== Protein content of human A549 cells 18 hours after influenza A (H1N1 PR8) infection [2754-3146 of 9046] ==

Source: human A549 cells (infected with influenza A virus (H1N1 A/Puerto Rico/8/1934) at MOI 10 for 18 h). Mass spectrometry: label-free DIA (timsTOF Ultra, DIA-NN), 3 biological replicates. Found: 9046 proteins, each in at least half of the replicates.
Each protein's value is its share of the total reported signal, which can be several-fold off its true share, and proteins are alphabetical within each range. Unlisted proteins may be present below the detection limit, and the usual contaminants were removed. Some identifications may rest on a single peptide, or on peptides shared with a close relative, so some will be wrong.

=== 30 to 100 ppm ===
gene	accession	protein name
AAAS	Q9NRG9	Aladin
AAK1	Q2M2I8	AP2-associated protein kinase 1
AAMDC	Q9H7C9	Mth938 domain-containing protein
ABCF3	Q9NUQ8	ATP-binding cassette sub-family F member 3
ABHD12	Q8N2K0	Lysophosphatidylserine lipase ABHD12
ABI1	Q8IZP0	Abl interactor 1
ABRAXAS1	Q6UWZ7	BRCA1-A complex subunit Abraxas 1
ACAA1	P09110	3-ketoacyl-CoA thiolase, peroxisomal
ACOX1	Q15067	Peroxisomal acyl-coenzyme A oxidase 1
ADCK5	Q3MIX3	Uncharacterized aarF domain-containing protein kinase 5
ADNP	Q9H2P0	Activity-dependent neuroprotector homeobox protein
ADPGK	Q9BRR6	ADP-dependent glucokinase
AGO2	Q9UKV8	Protein argonaute-2
AKAP1	Q92667	A-kinase anchor protein 1, mitochondrial
AKAP12	Q02952	A-kinase anchor protein 12
ALDH16A1	Q8IZ83	Aldehyde dehydrogenase family 16 member A1
ALG1	Q9BT22	Chitobiosyldiphosphodolichol beta-mannosyltransferase
AMPD2	Q01433	AMP deaminase 2
ANAPC1	Q9H1A4	Anaphase-promoting complex subunit 1
ANAPC7	Q9UJX3	Anaphase-promoting complex subunit 7
ANKHD1	Q8IWZ3	Ankyrin repeat and KH domain-containing protein 1
ANKRD30A	Q9BXX3	Ankyrin repeat domain-containing protein 30A
ANO10	Q9NW15	Anoctamin-10
ANO6	Q4KMQ2	Anoctamin-6
AP3S1	Q92572	AP-3 complex subunit sigma-1
APIP	Q96GX9	Methylthioribulose-1-phosphate dehydratase
ARAF	P10398	Serine/threonine-protein kinase A-Raf
ARFGAP3	Q9NP61	ADP-ribosylation factor GTPase-activating protein 3
ARFGEF2	Q9Y6D5	Brefeldin A-inhibited guanine nucleotide-exchange protein 2
ARHGAP17	Q68EM7	Rho GTPase-activating protein 17
ARPIN	Q7Z6K5	Arpin
ASS1	P00966	Argininosuccinate synthase
ATAD1	Q8NBU5	Outer mitochondrial transmembrane helix translocase
ATP1B3	P54709	Sodium/potassium-transporting ATPase subunit beta-3
ATP5MJ	P56378	ATP synthase F(0) complex subunit j, mitochondrial
ATP6V0A1	Q93050	V-type proton ATPase 116 kDa subunit a 1
ATP6V1F	Q16864	V-type proton ATPase subunit F
ATPAF1	Q5TC12	ATP synthase mitochondrial F1 complex assembly factor 1
ATR	Q13535	Serine/threonine-protein kinase ATR
ATXN7L3B	Q96GX2	Ataxin-7-like protein 3B
AUP1	Q9Y679	Lipid droplet-regulating VLDL assembly factor AUP1
BAG6	P46379	Large proline-rich protein BAG6
BAZ1A	Q9NRL2	Bromodomain adjacent to zinc finger domain protein 1A
BCL2L13	Q9BXK5	Bcl-2-like protein 13
BLOC1S2	Q6QNY1	Biogenesis of lysosome-related organelles complex 1 subunit 2
BNIP1	Q12981	Vesicle transport protein SEC20
BORCS5	Q969J3	BLOC-1-related complex subunit 5
BRD4	O60885	Bromodomain-containing protein 4
BRK1	Q8WUW1	Protein BRICK1
C11orf98	E9PRG8	Uncharacterized protein C11orf98
C1D	Q13901	Nuclear nucleic acid-binding protein C1D
CA8	P35219	Carbonic anhydrase-related protein
CARS2	Q9HA77	Probable cysteine--tRNA ligase, mitochondrial
CASP8	Q14790	Caspase-8
CCDC88A	Q3V6T2	Girdin
CD59	P13987	CD59 glycoprotein
CDC123	O75794	Translation initiation factor eIF2 assembly protein
CDC42EP4	Q9H3Q1	Cdc42 effector protein 4
CDH2	P19022	Cadherin-2
CDK2	P24941	Cyclin-dependent kinase 2
CDK5RAP3	Q96JB5	CDK5 regulatory subunit-associated protein 3
CDK7	P50613	Cyclin-dependent kinase 7
CENPV	Q7Z7K6	Centromere protein V
CFDP1	Q9UEE9	Craniofacial development protein 1
CGGBP1	Q9UFW8	CGG triplet repeat-binding protein 1
CIT	O14578	Citron Rho-interacting kinase
CKMT1A	P12532	Creatine kinase U-type, mitochondrial
CKS1B	P61024	Cyclin-dependent kinases regulatory subunit 1
CNBP	P62633	CCHC-type zinc finger nucleic acid binding protein
CNTRL	Q7Z7A1	Centriolin
COIL	P38432	Coilin
COMMD10	Q9Y6G5	COMM domain-containing protein 10
COX19	Q49B96	Cytochrome c oxidase assembly protein COX19
CSNK2B	P67870	Casein kinase II subunit beta
CSTF2T	Q9H0L4	Cleavage stimulation factor subunit 2 tau variant
CUTC	Q9NTM9	Copper homeostasis protein cutC homolog
CXCL5	P42830	C-X-C motif chemokine 5
DBR1	Q9UK59	Lariat debranching enzyme
DCAF13	Q9NV06	DDB1- and CUL4-associated factor 13
DCTN5	Q9BTE1	Dynactin subunit 5
DCTN6	O00399	Dynactin subunit 6
DCXR	Q7Z4W1	L-xylulose reductase
DDI2	Q5TDH0	Protein DDI1 homolog 2
DDRGK1	Q96HY6	DDRGK domain-containing protein 1
DDX28	Q9NUL7	Probable ATP-dependent RNA helicase DDX28
DDX50	Q9BQ39	ATP-dependent RNA helicase DDX50
DHX29	Q7Z478	ATP-dependent RNA helicase DHX29
DIDO1	Q9BTC0	Death-inducer obliterator 1
DIMT1	Q9UNQ2	Dimethyladenosine transferase
DMAP1	Q9NPF5	DNA methyltransferase 1-associated protein 1
DNAJB12	Q9NXW2	DnaJ homolog subfamily B member 12
DNAJC3	Q13217	DnaJ homolog subfamily C member 3
DPCD	Q9BVM2	Protein DPCD
DPY19L1	Q2PZI1	Protein C-mannosyl-transferase DPY19L1
DPY30	Q9C005	Protein dpy-30 homolog
DRAP1	Q14919	Dr1-associated corepressor
EHBP1	Q8NDI1	EH domain-binding protein 1
EHBP1L1	Q8N3D4	EH domain-binding protein 1-like protein 1
EHD3	Q9NZN3	EH domain-containing protein 3
EIF2B2	P49770	Translation initiation factor eIF2B subunit beta
EIF2B4	Q9UI10	Translation initiation factor eIF2B subunit delta
EIPR1	Q53HC9	EARP and GARP complex-interacting protein 1
EML1	O00423	Echinoderm microtubule-associated protein-like 1
ERBIN	Q96RT1	Erbin
ERLEC1	Q96DZ1	Endoplasmic reticulum lectin 1
EXOSC10	Q01780	Exosome complex component 10
EXOSC4	Q9NPD3	Exosome complex component RRP41
F11R	Q9Y624	Junctional adhesion molecule A
FADS1	O60427	Acyl-CoA (8-3)-desaturase
FAM114A1	Q8IWE2	Protein NOXP20
FAM184A	Q8NB25	Protein FAM184A
FANCD2	Q9BXW9	Fanconi anemia group D2 protein
FASTKD5	Q7L8L6	FAST kinase domain-containing protein 5, mitochondrial
FHIP2A	Q5W0V3	FHF complex subunit HOOK interacting protein 2A
FKBP8	Q14318	Peptidyl-prolyl cis-trans isomerase FKBP8
FMR1	Q06787	Fragile X messenger ribonucleoprotein 1
FUCA1	P04066	Tissue alpha-L-fucosidase
GABPA	Q06546	GA-binding protein alpha chain
GALNT7	Q86SF2	N-acetylgalactosaminyltransferase 7
GAPVD1	Q14C86	GTPase-activating protein and VPS9 domain-containing protein 1
GBF1	Q92538	Golgi-specific brefeldin A-resistance guanine nucleotide exchange factor 1
GCNT3	O95395	Beta-1,3-galactosyl-O-glycosyl-glycoprotein beta-1,6-N-acetylglucosaminyltransferase 3
GEMIN4	P57678	Gem-associated protein 4
GGA3	Q9NZ52	ADP-ribosylation factor-binding protein GGA3
GGPS1	O95749	Geranylgeranyl pyrophosphate synthase
GIGYF2	Q6Y7W6	GRB10-interacting GYF protein 2
GLA	P06280	Alpha-galactosidase A
GLTP	Q9NZD2	Glycolipid transfer protein
GNL1	P36915	Guanine nucleotide-binding protein-like 1
GOLGA2	Q08379	Golgin subfamily A member 2
GRAMD1B	Q3KR37	Protein Aster-B
GRAMD1C	Q8IYS0	Protein Aster-C
GSDME	O60443	Gasdermin-E
GSTM3	P21266	Glutathione S-transferase Mu 3
GTF2B	Q00403	Transcription initiation factor IIB
GTF3C2	Q8WUA4	General transcription factor 3C polypeptide 2
GTF3C3	Q9Y5Q9	General transcription factor 3C polypeptide 3
HARS2	P49590	Histidine--tRNA ligase, mitochondrial
HDAC6	Q9UBN7	Protein deacetylase HDAC6
HDDC3	Q8N4P3	Guanosine-3',5'-bis(diphosphate) 3'-pyrophosphohydrolase MESH1
HEBP1	Q9NRV9	Heme-binding protein 1
HPS6	Q86YV9	BLOC-2 complex member HPS6
HS1BP3	Q53T59	HCLS1-binding protein 3
HS2ST1	Q7LGA3	Heparan sulfate 2-O-sulfotransferase 1
IAH1	Q2TAA2	Isoamyl acetate-hydrolyzing esterase 1 homolog
IFIH1	Q9BYX4	Interferon-induced helicase C domain-containing protein 1
IGF2R	P11717	Cation-independent mannose-6-phosphate receptor
IK	Q13123	Protein Red
IKBKG	Q9Y6K9	NF-kappa-B essential modulator
INO80C	Q6PI98	INO80 complex subunit C
INPP5K	Q9BT40	Inositol polyphosphate 5-phosphatase K
INTS3	Q68E01	Integrator complex subunit 3
IPO8	O15397	Importin-8
IRF3	Q14653	Interferon regulatory factor 3
IRF9	Q00978	Interferon regulatory factor 9
ISYNA1	Q9NPH2	Inositol-3-phosphate synthase 1
ITGA6	P23229	Integrin alpha-6
IVD	P26440	Isovaleryl-CoA dehydrogenase, mitochondrial
JPT2	Q9H910	Jupiter microtubule associated homolog 2
KCT2	Q8NC54	Keratinocyte-associated transmembrane protein 2
KDM1A	O60341	Lysine-specific histone demethylase 1A
KIF3B	O15066	Kinesin-like protein KIF3B
KIF5C	O60282	Kinesin heavy chain isoform 5C
KPNA3	O00505	Importin subunit alpha-4
LARP7	Q4G0J3	La-related protein 7
LDLR	P01130	Low-density lipoprotein receptor
LEMD3	Q9Y2U8	Inner nuclear membrane protein Man1
LEO1	Q8WVC0	RNA polymerase-associated protein LEO1
LIG4	P49917	DNA ligase 4
LMAN2L	Q9H0V9	VIP36-like protein
LPCAT2	Q7L5N7	Lysophosphatidylcholine acyltransferase 2
LPCAT3	Q6P1A2	Lysophospholipid acyltransferase 5
LRCH1	Q9Y2L9	Leucine-rich repeat and calponin homology domain-containing protein 1
LRRC8E	Q6NSJ5	Volume-regulated anion channel subunit LRRC8E
LUC7L	Q9NQ29	Putative RNA-binding protein Luc7-like 1
LYSMD2	Q8IV50	LysM and putative peptidoglycan-binding domain-containing protein 2
MAD2L2	Q9UI95	Mitotic spindle assembly checkpoint protein MAD2B
MAP1S	Q66K74	Microtubule-associated protein 1S
MAP2K4	P45985	Dual specificity mitogen-activated protein kinase kinase 4
MBTPS2	O43462	Membrane-bound transcription factor site-2 protease
MDP1	Q86V88	Magnesium-dependent phosphatase 1
MECP2	P51608	Methyl-CpG-binding protein 2
MED18	Q9BUE0	Mediator of RNA polymerase II transcription subunit 18
MICU1	Q9BPX6	Calcium uptake protein 1, mitochondrial
MIPEP	Q99797	Mitochondrial intermediate peptidase
MKI67	P46013	Proliferation marker protein Ki-67
MLF2	Q15773	Myeloid leukemia factor 2
MOB2	Q70IA6	MOB kinase activator 2
MON2	Q7Z3U7	Protein MON2 homolog
MPI	P34949	Mannose-6-phosphate isomerase
MRM1	Q6IN84	rRNA methyltransferase 1, mitochondrial
MRM2	Q9UI43	rRNA methyltransferase 2, mitochondrial
MRPL18	Q9H0U6	Large ribosomal subunit protein uL18m
MRPL2	Q5T653	Large ribosomal subunit protein uL2m
MRPL21	Q7Z2W9	Large ribosomal subunit protein bL21m
MRPS11	P82912	Small ribosomal subunit protein uS11m
MRPS25	P82663	Small ribosomal subunit protein mS25
MRPS34	P82930	Small ribosomal subunit protein mS34
MSTO1	Q9BUK6	Protein misato homolog 1
MT-ND2	P03891	NADH-ubiquinone oxidoreductase chain 2
MTX1	Q13505	Metaxin-1
NAPG	Q99747	Gamma-soluble NSF attachment protein
NARS2	Q96I59	Asparaginyl-tRNA synthetase
NDUFA6	P56556	NADH dehydrogenase [ubiquinone] 1 alpha subcomplex subunit 6
NDUFA8	P51970	NADH dehydrogenase [ubiquinone] 1 alpha subcomplex subunit 8
NELFA	Q9H3P2	Negative elongation factor A
NFKB1	P19838	Nuclear factor NF-kappa-B p105 subunit
NGDN	Q8NEJ9	Neuroguidin
NME2	P22392	Nucleoside diphosphate kinase B
NMES1	Q9C002	Normal mucosa of esophagus-specific gene 1 protein
NMRAL1	Q9HBL8	NmrA-like family domain-containing protein 1
NOB1	Q9ULX3	RNA-binding protein NOB1
NOC4L	Q9BVI4	Nucleolar complex protein 4 homolog
NOL6	Q9H6R4	Nucleolar protein 6
NR3C1	P04150	Glucocorticoid receptor
NRAS	P01111	GTPase NRas
NSRP1	Q9H0G5	Nuclear speckle splicing regulatory protein 1
NUP153	P49790	Nuclear pore complex protein Nup153
NUP160	Q12769	Nuclear pore complex protein Nup160
NUP188	Q5SRE5	Nucleoporin NUP188
NUP62	P37198	Nuclear pore glycoprotein p62
NVL	O15381	Nuclear valosin-containing protein-like
OGFR	Q9NZT2	Opioid growth factor receptor
ORMDL2	Q53FV1	ORM1-like protein 2
OSBPL9	Q96SU4	Oxysterol-binding protein-related protein 9
OSGEP	Q9NPF4	tRNA N6-adenosine threonylcarbamoyltransferase
OSTC	Q9NRP0	Oligosaccharyltransferase complex subunit OSTC
OTULIN	Q96BN8	Ubiquitin thioesterase otulin
P3H1	Q32P28	Prolyl 3-hydroxylase 1
P4HA2	O15460	Prolyl 4-hydroxylase subunit alpha-2
PAK1IP1	Q9NWT1	p21-activated protein kinase-interacting protein 1
PALM2AKAP2	Q9Y2D5	PALM2-AKAP2 fusion protein
PALS1	Q8N3R9	Protein PALS1
PALS2	Q9NZW5	Protein PALS2
PARP12	Q9H0J9	Protein mono-ADP-ribosyltransferase PARP12
PARP9	Q8IXQ6	Protein mono-ADP-ribosyltransferase PARP9
PATL1	Q86TB9	Protein PAT1 homolog 1
PATZ1	Q9HBE1	POZ-, AT hook-, and zinc finger-containing protein 1
PCCB	P05166	Propionyl-CoA carboxylase beta chain, mitochondrial
PCYT1A	P49585	Choline-phosphate cytidylyltransferase A
PDCL3	Q9H2J4	Phosducin-like protein 3
PDE4B	Q07343	3',5'-cyclic-AMP phosphodiesterase 4B
PDE4D	Q08499	3',5'-cyclic-AMP phosphodiesterase 4D
PDE4DIP	Q5VU43	Myomegalin
PDIA5	Q14554	Protein disulfide-isomerase A5
PDLIM7	Q9NR12	PDZ and LIM domain protein 7
PELO	Q9BRX2	Protein pelota homolog
PEX11B	O96011	Peroxisomal membrane protein 11B
PEX3	P56589	Peroxisomal biogenesis factor 3
PFN3	P60673	Profilin-3
PHC1	P78364	Polyhomeotic-like protein 1
PHKA1	P46020	Phosphorylase b kinase regulatory subunit alpha, skeletal muscle isoform
PHKB	Q93100	Phosphorylase b kinase regulatory subunit beta
PHLDA2	Q53GA4	Pleckstrin homology-like domain family A member 2
PIGG	Q5H8A4	GPI ethanolamine phosphate transferase 2, catalytic subunit
PIGT	Q969N2	GPI-anchor transamidase component PIGT
PLEKHA5	Q9HAU0	Pleckstrin homology domain-containing family A member 5
PLEKHA6	Q9Y2H5	Pleckstrin homology domain-containing family A member 6
PLPP2	O43688	Phospholipid phosphatase 2
PLRG1	O43660	Pleiotropic regulator 1
PLXNB2	O15031	Plexin-B2
PNO1	Q9NRX1	RNA-binding protein PNO1
POF1B	Q8WVV4	Protein POF1B
POLR1A	O95602	DNA-directed RNA polymerase I subunit RPA1
POLR1E	Q9GZS1	DNA-directed RNA polymerase I subunit RPA49
POLR2J/POLR2J2/POLR2J3	P52435	DNA-directed RNA polymerase II subunit RPB11-a
PPIG	Q13427	Peptidyl-prolyl cis-trans isomerase G
PPIL3	Q9H2H8	Peptidyl-prolyl cis-trans isomerase-like 3
PPM1A	P35813	Protein phosphatase 1A
PPM1B	O75688	Protein phosphatase 1B
PPP1CC	P36873	Serine/threonine-protein phosphatase PP1-gamma catalytic subunit
PPP1R8	Q12972	Nuclear inhibitor of protein phosphatase 1
PPP1R9B	Q96SB3	Neurabin-2
PPP2R5C	Q13362	Serine/threonine-protein phosphatase 2A 56 kDa regulatory subunit gamma isoform
PRKAR1B	P31321	cAMP-dependent protein kinase type I-beta regulatory subunit
PRPF38B	Q5VTL8	Pre-mRNA-splicing factor 38B
PRPSAP2	O60256	Phosphoribosyl pyrophosphate synthase-associated protein 2
PRRC1	Q96M27	Protein PRRC1
PRRC2A	P48634	Protein PRRC2A
PTK2	Q05397	Focal adhesion kinase 1
PTPN2	P17706	Tyrosine-protein phosphatase non-receptor type 2
PTPN23	Q9H3S7	Tyrosine-protein phosphatase non-receptor type 23
PTRH2	Q9Y3E5	Peptidyl-tRNA hydrolase 2, mitochondrial
PYROXD2	Q8N2H3	Pyridine nucleotide-disulfide oxidoreductase domain-containing protein 2
QRSL1	Q9H0R6	Glutamyl-tRNA(Gln) amidotransferase subunit A, mitochondrial
RAB12	Q6IQ22	Ras-related protein Rab-12
RAB32	Q13637	Ras-related protein Rab-32
RAB3GAP1	Q15042	Rab3 GTPase-activating protein catalytic subunit
RABGAP1	Q9Y3P9	Rab GTPase-activating protein 1
RABGGTB	P53611	Geranylgeranyl transferase type-2 subunit beta
RBBP4	Q09028	Histone-binding protein RBBP4
RBM12B	Q8IXT5	RNA-binding protein 12B
RBM27	Q9P2N5	RNA-binding protein 27
RBM47	A0AV96	RNA-binding protein 47
RCOR1	Q9UKL0	REST corepressor 1
RFC5	P40937	Replication factor C subunit 5
RHBDD2	Q6NTF9	Rhomboid domain-containing protein 2
RHOT1	Q8IXI2	Mitochondrial Rho GTPase 1
RHOT2	Q8IXI1	Mitochondrial Rho GTPase 2
RIOX1	Q9H6W3	Ribosomal oxygenase 1
RLIG1	Q8N999	RNA ligase 1
RNASEH2A	O75792	Ribonuclease H2 subunit A
RNF123	Q5XPI4	E3 ubiquitin-protein ligase RNF123
RNF40	O75150	E3 ubiquitin-protein ligase BRE1B
ROCK1	Q13464	Rho-associated protein kinase 1
RPRD1A	Q96P16	Regulation of nuclear pre-mRNA domain-containing protein 1A
RRAGC	Q9HB90	Ras-related GTP-binding protein C
RTCA	O00442	RNA 3'-terminal phosphate cyclase
RTF1	Q92541	RNA polymerase-associated protein RTF1 homolog
RUFY2	Q8WXA3	RUN and FYVE domain-containing protein 2
RWDD1	Q9H446	RWD domain-containing protein 1
SACM1L	Q9NTJ5	Phosphatidylinositol-3-phosphatase SAC1
SCARB1	Q8WTV0	Scavenger receptor class B member 1
SDF4	Q9BRK5	45 kDa calcium-binding protein
SDHD	O14521	Succinate dehydrogenase [ubiquinone] cytochrome b small subunit, mitochondrial
SEC16A	O15027	Protein transport protein Sec16A
SEC24B	O95487	Protein transport protein Sec24B
SEC24D	O94855	Protein transport protein Sec24D
SELENOS	Q9BQE4	Selenoprotein S
SETD3	Q86TU7	Actin-histidine N-methyltransferase
SH3GL1	Q99961	Endophilin-A2
SH3GLB2	Q9NR46	Endophilin-B2
SH3PXD2B	A1X283	SH3 and PX domain-containing protein 2B
SIN3A	Q96ST3	Paired amphipathic helix protein Sin3a
SIPA1L3	O60292	Signal-induced proliferation-associated 1-like protein 3
SIRT2	Q8IXJ6	NAD-dependent protein deacetylase sirtuin-2
SKIC3	Q6PGP7	Superkiller complex protein 3
SLC35F6	Q8N357	Solute carrier family 35 member F6
SLFN11	Q7Z7L1	Schlafen family member 11
SMAP1	Q8IYB5	Stromal membrane-associated protein 1
SMC6	Q96SB8	Structural maintenance of chromosomes protein 6
SMNDC1	O75940	Survival of motor neuron-related-splicing factor 30
SMPD4	Q9NXE4	Sphingomyelin phosphodiesterase 4
SNAP23	O00161	Synaptosomal-associated protein 23
SNTB2	Q13425	Beta-2-syntrophin
SNW1	Q13573	SNW domain-containing protein 1
SPART	Q8N0X7	Spartin
SPCS1	Q9Y6A9	Signal peptidase complex subunit 1
SPECC1L	Q69YQ0	Cytospin-A
STAMBP	O95630	STAM-binding protein
STRA6	Q9BX79	Receptor for retinol uptake STRA6
STRN	O43815	Striatin
STX6	O43752	Syntaxin-6
STX8	Q9UNK0	Syntaxin-8
STXBP2	Q15833	Syntaxin-binding protein 2
SUPV3L1	Q8IYB8	ATP-dependent RNA helicase SUPV3L1, mitochondrial
SYVN1	Q86TM6	E3 ubiquitin-protein ligase synoviolin
TAP1	Q03518	Antigen peptide transporter 1
TBC1D4	O60343	TBC1 domain family member 4
TCEAL3	Q969E4	Transcription elongation factor A protein-like 3
TFAP2A	P05549	Transcription factor AP-2-alpha
THEM6	Q8WUY1	Protein THEM6
TIMM9	Q9Y5J7	Mitochondrial import inner membrane translocase subunit Tim9
TMED8	Q6PL24	Protein TMED8
TMEM263	Q8WUH6	Transmembrane protein 263
TMEM33	P57088	Transmembrane protein 33
TMF1	P82094	TATA element modulatory factor
TOM1	O60784	Target of Myb1 membrane trafficking protein
TXNL4B	Q9NX01	Thioredoxin-like protein 4B
TXNRD2	Q9NNW7	Thioredoxin reductase 2, mitochondrial
UBAP2	Q5T6F2	Ubiquitin-associated protein 2
UBE2D3	P61077	Ubiquitin-conjugating enzyme E2 D3
UGGT2	Q9NYU1	UDP-glucose:glycoprotein glucosyltransferase 2
UNC119B	A6NIH7	Protein unc-119 homolog B
UNK	Q9C0B0	RING finger protein unkempt homolog
UPP1	Q16831	Uridine phosphorylase 1
URB1	O60287	Nucleolar pre-ribosomal-associated protein 1
USP11	P51784	Ubiquitin carboxyl-terminal hydrolase 11
VAC14	Q08AM6	Protein VAC14 homolog
VAMP2	P63027	Vesicle-associated membrane protein 2
VASP	P50552	Vasodilator-stimulated phosphoprotein
VCPIP1	Q96JH7	Deubiquitinating protein VCPIP1
VKORC1L1	Q8N0U8	Vitamin K epoxide reductase complex subunit 1-like protein 1
VMA21	Q3ZAQ7	Vacuolar ATPase assembly integral membrane protein VMA21
VPS16	Q9H269	Vacuolar protein sorting-associated protein 16 homolog
VPS26B	Q4G0F5	Vacuolar protein sorting-associated protein 26B
VPS33B	Q9H267	Vacuolar protein sorting-associated protein 33B
VRK2	Q86Y07	Serine/threonine-protein kinase VRK2
VSIG10	Q8N0Z9	V-set and immunoglobulin domain-containing protein 10
WASF2	Q9Y6W5	Actin-binding protein WASF2
WASHC2C	Q9Y4E1	WASH complex subunit 2C
WBP11	Q9Y2W2	WW domain-binding protein 11
WDHD1	O75717	WD repeat and HMG-box DNA-binding protein 1
YBEY	P58557	Endoribonuclease YbeY
YIF1B	Q5BJH7	Protein YIF1B
ZC3H11A	O75152	Zinc finger CCCH domain-containing protein 11A
ZC3H13	Q5T200	Zinc finger CCCH domain-containing protein 13
ZC3H4	Q9UPT8	Zinc finger CCCH domain-containing protein 4
ZC3H7B	Q9UGR2	Zinc finger CCCH domain-containing protein 7B
ZNF638	Q14966	Zinc finger protein 638
ZNF830	Q96NB3	Zinc finger protein 830
ZPR1	O75312	Zinc finger protein ZPR1
ZYX	Q15942	Zyxin